== anon-WO0140519.52 (LD28380p), Drosophila melanogaster ==

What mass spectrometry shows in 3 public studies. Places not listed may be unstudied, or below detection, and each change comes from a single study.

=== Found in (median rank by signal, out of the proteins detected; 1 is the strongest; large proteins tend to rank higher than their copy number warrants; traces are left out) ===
testis; #390 of 5700 (1 study)
prepupa; #2800 of 6900 (1 study)
larva; #3300 of 5000 (1 study)

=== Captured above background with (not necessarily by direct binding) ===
hangover-GFP anti-GFP IP vs untagged control anti-GFP IP [nuclear extracts of Drosophila S2 cells]: 7.7-fold (n=3)